# FLYWCH2, FLYWCH family member 2 in Homo sapiens (entries 1 to 244 of 489)

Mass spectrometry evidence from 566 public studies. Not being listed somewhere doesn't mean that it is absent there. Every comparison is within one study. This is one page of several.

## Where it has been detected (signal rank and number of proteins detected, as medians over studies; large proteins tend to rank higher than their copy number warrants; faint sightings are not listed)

mammary xenograft tumor (Homo sapiens with Mus musculus) | no. 980 of 8100 (1 study)
MD55A3 cells | no. 990 of 7700 (1 study)
OPM-2 cells | no. 1100 of 8100 (1 study)
Merkel cell carcinoma xenograft tumor (Homo sapiens with Mus musculus) | no. 1300 of 11000 (1 study)
HMy2.C1R cells | no. 1200 of 7700 (1 study)
cultured adipocytes | no. 1100 of 6000 (1 study)
MCF7 and T47D cells | no. 1300 of 7400 (1 study)
urinary bladder | no. 590 of 1600 (1 study)
MCF7-TR cells | no. 550 of 1300 (1 study)
KM12C cells | no. 1300 of 6800 (1 study)
stem cell-derived islets | no. 1100 of 4700 (1 study)
aortic smooth muscle cells | no. 1200 of 5300 (1 study)
2-cell embryo | no. 1300 of 6100 (1 study)
EBC-1 cells | no. 1400 of 7100 (1 study)
HEK293A cells | no. 1200 of 4400 (1 study)
mesangial cells | no. 1600 of 6800 (1 study)
hESC-derived organoids | no. 1700 of 7200 (1 study)
neutrophils | no. 1200 of 3800 (2 studies, 780 to 1700)
neurons | no. 1500 of 5800 (1 study)
SKOV3-IP1 cells | no. 1600 of 6300 (1 study)
H4 neuroglioma cells | no. 1200 of 3500 (1 study)
neural progenitor cells | no. 1800 of 7300 (3 studies, 1700 to 5000)
prostate cancer organoids | no. 1800 of 7100 (1 study)
A2780 cells | no. 1800 of 7300 (3 studies, 1600 to 3000)
BT-474 cells | no. 1900 of 8000 (2 studies, 1600 to 2300)
double-positive cells | no. 1700 of 5800 (1 study)
LP-1 cells | no. 2100 of 8100 (1 study)
leukemic stem/progenitor cells | no. 2000 of 7800 (1 study)
SiHa cells (Homo sapiens with Human papillomavirus type 16) | no. 1400 of 3900 (1 study)
mobilized peripheral blood CD34+ cells | no. 2100 of 8300 (1 study)
SK-N-BE(2) cells | no. 1900 of 6600 (2 studies, 1300 to 2500)
telencephalic organoids | no. 1800 of 5900 (1 study)
22Rv1 cells | no. 1700 of 5200 (7 studies, 1100 to 3500)
KM12SM cells | no. 2000 of 6700 (1 study)
neural stem cell spheroids | no. 1200 of 2600 (1 study)
colon cancer cells | no. 1900 of 6100 (1 study)
mammary epithelial and breast cancer cell lines | no. 1700 of 4300 (1 study)
MCF-7 cells | no. 1800 of 4800 (28 studies, middle half 1700 to 3000)
melanoma tumor | no. 1400 of 2700 (1 study)
trophectoderm-like cells | no. 2500 of 8600 (1 study)
LX-2 cells | no. 2300 of 7300 (2 studies, 1700 to 2900)
HCA2 fibroblasts | no. 1200 of 2000 (1 study)
Panc-1 cells | no. 2100 of 5900 (7 studies, 1300 to 3100)
NT2 cells | no. 2100 of 6100 (2 studies, 1100 to 3200)
naive T cells | no. 2000 of 5400 (1 study)
SW1990 cells | no. 2300 of 7000 (1 study)
NCI-H23 cells | no. 2100 of 5400 (2 studies, 1400 to 2800)
OV81.2 cells | no. 2400 of 7200 (1 study)
THP-1 macrophages (Homo sapiens with Vaccinia virus) | no. 2400 of 7200 (1 study)
adrenal gland | no. 2400 of 6900 (2 studies, 1900 to 2900)
hematopoietic stem cells | no. 1700 of 3500 (1 study)
conventional CD4+ T cells | no. 1600 of 3000 (1 study)
SK-OV-3 cells | no. 2000 of 4800 (3 studies, 1100 to 2100)
Jurkat cells | no. 2400 of 6700 (12 studies, middle half 2100 to 2900)
T-ALL cells | no. 2500 of 7500 (1 study)
intestine | no. 1300 of 2200 (1 study)
KGN cells | no. 2000 of 4600 (2 studies, 1600 to 2300)
memory T cells | no. 2200 of 5500 (1 study)
KG-1a cells | no. 2300 of 6000 (1 study)
PeTa cells | no. 1800 of 3700 (1 study)
AMO-1 cells | no. 2100 of 5300 (1 study)
A431 cells | no. 2600 of 7900 (3 studies, 1400 to 4600)
synovial fibroblasts | no. 1900 of 4100 (2 studies, 1000 to 2700)
NCI-H1975 cells | no. 2600 of 7900 (1 study)
A549-hACE2 cells | no. 2400 of 6700 (1 study)
skin fibroblasts | no. 2400 of 6400 (2 studies, 2100 to 2600)
prostate cancer cells | no. 2900 of 9600 (1 study)
CD4+ T cells | no. 2200 of 5300 (2 studies, 1600 to 2800)
iPSC-derived dopaminergic neurons | no. 2800 of 8800 (1 study)
NB4 cells | no. 2300 of 6000 (1 study)
MOLT-4 cells | no. 2200 of 5600 (2 studies, 1700 to 2800)
iPSC-derived neuronal cells | no. 2600 of 7600 (1 study)
LM3 cells | no. 2200 of 5300 (1 study)
endothelial colony forming cells | no. 2800 of 8300 (1 study)
PL-21 cells | no. 2300 of 5700 (1 study)
PNT1A cells | no. 2200 of 5300 (1 study)
lymphoma cell lines | no. 2900 of 9100 (1 study)
regulatory T cells | no. 1700 of 3100 (1 study)
pancreatic cancer cells | no. 2400 of 6300 (3 studies, 920 to 5300)
A549-hACE2 cells (Homo sapiens with Severe acute respiratory syndrome coronavirus 2) | no. 2500 of 6700 (1 study)
MIA PaCa-2 cells | no. 2300 of 5600 (10 studies, middle half 1900 to 3000)
prostate tumor orthograft (Homo sapiens with Mus musculus) | no. 1700 of 3000 (1 study)
CD34+ hematopoietic stem/progenitor cells | no. 2600 of 7000 (1 study)
HCC1937 cells | no. 2000 of 4100 (1 study)
PANC-1 and stellate cell co-culture | no. 1500 of 2200 (1 study)
H1975 cells | no. 1700 of 3000 (1 study)
RKO cells | no. 2400 of 5900 (5 studies, 1800 to 4000)
embryonic stem cells | no. 3000 of 9000 (3 studies, 2600 to 5500)
cervical squamous cell carcinoma cells | no. 2500 of 6300 (1 study)
Ewing sarcoma cells | no. 2700 of 7300 (1 study)
SK-MEL-28 cells | no. 3300 of 11000 (1 study)
monocytes | no. 2000 of 3900 (1 study)
NCI-H929 cells | no. 3000 of 8500 (1 study)
HEK293T cells (Homo sapiens with Severe acute respiratory syndrome coronavirus 2) | no. 2400 of 5200 (1 study)
SIG-M5 cells | no. 2500 of 5800 (1 study)
KG-1 cells | no. 2500 of 6000 (1 study)
A549 cells | no. 2800 of 7200 (17 studies, middle half 2100 to 3100)
cancer-associated fibroblasts | no. 2700 of 6700 (2 studies, 2500 to 2900)
cerebral organoids | no. 2800 of 7200 (4 studies, 1500 to 4000)
iPSC-derived midbrain dopaminergic neurons | no. 2700 of 6800 (2 studies, 1700 to 3800)
ABC-1 cells | no. 1900 of 3300 (1 study)
pancreatic neuroendocrine neoplasm | no. 2800 of 7000 (1 study)
MFM223 and MDA-MB-231 cells | no. 2800 of 6900 (1 study)
SK-N-BE(2)-C cells | no. 2300 of 4700 (1 study)
cancer cell lines | no. 2700 of 6600 (1 study)
A549-ACE2 cells | no. 2500 of 5700 (3 studies, 2400 to 4100)
CD3+ T cells | no. 1900 of 3100 (1 study)
HEK293 cells | no. 2800 of 7000 (29 studies, middle half 2000 to 3800)
ovarian tumor | no. 2900 of 7300 (3 studies, 2600 to 3300)
microglia | no. 2900 of 7200 (1 study)
PC-3 cells | no. 2900 of 7200 (4 studies, 2300 to 3800)
NCI-H2030 cells | no. 2500 of 5600 (2 studies, 2000 to 3100)
T47D cells | no. 2600 of 5900 (3 studies, 1500 to 4500)
HUVEC | no. 3100 of 8500 (3 studies, 2900 to 3300)
tumor | no. 2700 of 6200 (1 study)
Mono-Mac-6 cells | no. 2600 of 6000 (1 study)
T cells | no. 2300 of 4400 (5 studies, 1300 to 3500)
imBMEP-A cells | no. 2000 of 3500 (1 study)
MM.1S cells | no. 2800 of 6800 (5 studies, 1400 to 4800)
Flp-In T-REx 293 cells | no. 3100 of 8300 (1 study)
intrahepatic cholangiocarcinoma cell lines | no. 1800 of 2700 (1 study)
SUIT-2 cells | no. 1700 of 2500 (1 study)
H460 cells | no. 2400 of 4800 (2 studies, 820 to 3900)
MV4-11 cells | no. 2800 of 6700 (5 studies, 780 to 4600)
peripheral blood mononuclear cells | no. 2700 of 5900 (3 studies, 2100 to 3500)
induced neurons | no. 3000 of 7600 (3 studies, 2800 to 3700)
OCI-AML5 cells | no. 2700 of 5900 (1 study)
kidney tubules | no. 2500 of 5000 (1 study)
HEL cells | no. 2600 of 5500 (1 study)
SET-2 cells | no. 2700 of 5900 (1 study)
A549-ACE2 cells (Homo sapiens with Severe acute respiratory syndrome-related coronavirus) | no. 2600 of 5700 (1 study)
pancreatic cancer cell lines | no. 2100 of 3500 (1 study)
mesenchymal stem cells | no. 2900 of 6900 (2 studies, 2900 to 3000)
MDA-MB-415 cells | no. 2200 of 4000 (1 study)
CD4+CCR6+ T cells | no. 2500 of 5000 (1 study)
aortic endothelial cells | no. 3300 of 8600 (1 study)
SH-SY5Y cells | no. 3100 of 7500 (11 studies, middle half 2600 to 4300)
HAP1 cells | no. 3100 of 7400 (6 studies, 2100 to 4400)
brain microvascular endothelial cells | no. 2900 of 6500 (2 studies)
BeWo b30 cells | no. 2300 of 4000 (1 study)
HEK293T cells | no. 2700 of 5700 (28 studies, middle half 2000 to 3600)
kidney organoids | no. 2100 of 3500 (1 study)
A549-ACE2 cells (Homo sapiens with Severe acute respiratory syndrome coronavirus 2) | no. 2700 of 5700 (3 studies, 2600 to 4000)
U1 cells (Homo sapiens with Human immunodeficiency virus 1) | no. 2900 of 6400 (1 study)
SK-N-BE(2) cells (Homo sapiens with Human alphaherpesvirus 3) | no. 2700 of 5600 (1 study)
A549 cells (Homo sapiens with Simian adenovirus Y25 with Severe acute respiratory syndrome coronavirus 2) | no. 2900 of 6400 (1 study)
dermal fibroblasts | no. 2800 of 5800 (4 studies, 1800 to 3300)
A375 cells | no. 3000 of 6800 (7 studies, 1500 to 5900)
blood outgrowth endothelial cells | no. 3300 of 8300 (1 study)
K029A cells | no. 3000 of 6600 (1 study)
lung adenocarcinoma cells | no. 3100 of 7100 (2 studies, 1700 to 4500)
H1299 cells | no. 3100 of 7300 (3 studies, 2500 to 5400)
pluripotent stem cell-derived neurons | no. 2300 of 4100 (1 study)
A375R cells | no. 2800 of 5600 (1 study)
LM2 cells | no. 3200 of 7400 (1 study)
OCI-AML3 cells | no. 2700 of 5200 (2 studies, 2200 to 3100)
SUM159PT cells | no. 3000 of 6400 (3 studies, 2600 to 4800)
brown adipocytes | no. 2100 of 3100 (1 study)
breast tumor | no. 2700 of 5400 (2 studies, 2500 to 3000)
WaGa cells (Homo sapiens with Merkel cell polyomavirus) | no. 2400 of 4200 (1 study)
SW620 cells | no. 3200 of 7300 (2 studies, 2800 to 3600)
colorectal adenoma | no. 3000 of 6300 (2 studies, 2700 to 3300)
EA.hy926 cells | no. 3300 of 7900 (2 studies, 2200 to 4500)
GAMG cells | no. 3200 of 7400 (1 study)
ME-1 cells | no. 2900 of 5800 (1 study)
AC16 cells | no. 3100 of 6500 (2 studies, 3000 to 3100)
RC-K8 cells | no. 3400 of 7800 (1 study)
SNU-C5 cells (Homo sapiens with Escherichia coli) | no. 3600 of 9100 (1 study)
RS4;11 cells | no. 2900 of 5800 (1 study)
HCT116 cells | no. 3000 of 6000 (22 studies, middle half 2500 to 3800)
bone marrow mesenchymal stromal cells | no. 2900 of 5800 (1 study)
Kasumi-1 cells | no. 2600 of 4500 (3 studies, 2300 to 3500)
head and neck squamous cell carcinoma tumor | no. 3700 of 9200 (1 study)
U937 cells | no. 2900 of 5800 (5 studies, 2000 to 3800)
SW1463 cells | no. 3600 of 8600 (1 study)
SD-1 cells | no. 2900 of 5700 (1 study)
RCC4 cells | no. 3100 of 6300 (1 study)
MDA-MB-231 cells | no. 2900 of 5700 (9 studies, middle half 2300 to 3100)
OVSAHO cells | no. 2700 of 5000 (1 study)
brain organoids (Homo sapiens with Oropouche virus) | no. 2800 of 5200 (1 study)
HFF-1 cells | no. 3300 of 7200 (2 studies, 2900 to 3700)
OCI-AML2 cells | no. 3000 of 6100 (1 study)
Ramos cells | no. 2900 of 5500 (4 studies, 2400 to 3800)
tonsil | no. 2800 of 5000 (1 study)
MKL-1 cells (Homo sapiens with Merkel cell polyomavirus) | no. 2500 of 3900 (1 study)
MM6 cells | no. 3000 of 5900 (1 study)
colorectal tumor | no. 3900 of 10000 (1 study)
SNU-C5 cells | no. 3500 of 8000 (1 study)
A549 cells (Homo sapiens with Influenza A virus) | no. 3300 of 7100 (4 studies, 2700 to 5700)
liver endothelial cells | no. 3600 of 8400 (1 study)
Huh7 xenograft tumor (Homo sapiens with Mus musculus) | no. 2600 of 4400 (1 study)
PSN1 cells | no. 3800 of 8900 (1 study)
HUVEC-CS cells | no. 3100 of 5900 (1 study)
NLF cells | no. 2400 of 3600 (1 study)
KMS-34 cells | no. 2800 of 4700 (1 study)
PLB-985 cells | no. 3100 of 5900 (1 study)
gastric cancer cell lines | no. 3500 of 7500 (1 study)
LPS141 cells | no. 3300 of 6600 (1 study)
BT40 cells | no. 2800 of 4600 (1 study)
HT-1080 cells | no. 2900 of 5000 (1 study)
K562 cells | no. 3400 of 7000 (12 studies, middle half 2900 to 3800)
HT-29 cells | no. 3800 of 8600 (2 studies, 3600 to 4000)
induced hepatocytes | no. 3100 of 5900 (1 study)
SK-MEL-2 cells | no. 3300 of 6600 (1 study)
bone marrow plasma cells | no. 2600 of 3900 (1 study)
TT cells | no. 3700 of 8100 (1 study)
SW480 cells | no. 3400 of 6900 (7 studies, 2000 to 3900)
EOL-1 cells | no. 3200 of 5900 (1 study)
A549 cells (Homo sapiens with Influenza B virus) | no. 3000 of 5300 (1 study)
SKM-1 cells | no. 3200 of 6000 (1 study)
lung endothelial cells | no. 3800 of 8500 (1 study)
HepG2 cells | no. 3600 of 7500 (10 studies, middle half 3200 to 3900)
jejunal enteroids | no. 3400 of 6700 (1 study)
cardiac endothelial cells | no. 3800 of 8400 (1 study)
IGROV1 cells | no. 3000 of 5200 (1 study)
ovarian carcinoma | no. 2800 of 4400 (1 study)
low-grade serous ovarian carcinoma cell lines | no. 3100 of 5500 (1 study)
blood neutrophils | no. 2700 of 4100 (3 studies, 2500 to 2700)
articular chondrocytes | no. 3600 of 7200 (1 study)
HEL92.1.7 cells | no. 3200 of 5800 (1 study)
1321N1 cells | no. 4400 of 11000 (1 study)
cortical organoids | no. 2900 of 4900 (1 study)
kidney endothelial cells | no. 3900 of 8500 (1 study)
nasal epithelium ALI culture (Homo sapiens with Severe acute respiratory syndrome coronavirus 2) | no. 2800 of 4300 (1 study)
BE(2)-C cells | no. 3100 of 5400 (2 studies, 1600 to 4600)
induced pluripotent stem cells | no. 3800 of 7900 (7 studies, 3200 to 5800)
OVCAR-8 cells | no. 3400 of 6300 (2 studies, 2800 to 3900)
nasal epithelium ALI culture | no. 2800 of 4300 (1 study)
U2OS cells | no. 3700 of 7500 (6 studies, 1500 to 4600)
cholangiocytes | no. 3700 of 7500 (1 study)
colon | no. 2900 of 4800 (3 studies, 2800 to 4500)
brain endothelial cells | no. 3900 of 8500 (1 study)
NB1 cells | no. 3900 of 8300 (2 studies, 3300 to 4600)
BJ-5ta cells | no. 3400 of 6400 (1 study)
HEK293 Flp-In cells | no. 4000 of 8400 (1 study)
KURAMOCHI cells | no. 3100 of 5100 (1 study)
HFFF-TERT fibroblasts (Homo sapiens with Human betaherpesvirus 5) | no. 3400 of 6200 (1 study)
JeKo-1 cells | no. 3200 of 5500 (1 study)
HaCaT cells | no. 4100 of 9000 (2 studies, 4000 to 4200)
pancreatic islets | no. 3100 of 5200 (2 studies, 1700 to 4500)
OECM-1 cells | no. 3600 of 6700 (1 study)
Huh7 cells | no. 3800 of 7700 (6 studies, 940 to 5500)
coronary artery endothelial cells | no. 3000 of 4800 (1 study)
jejunal enterocytes | no. 3400 of 6200 (1 study)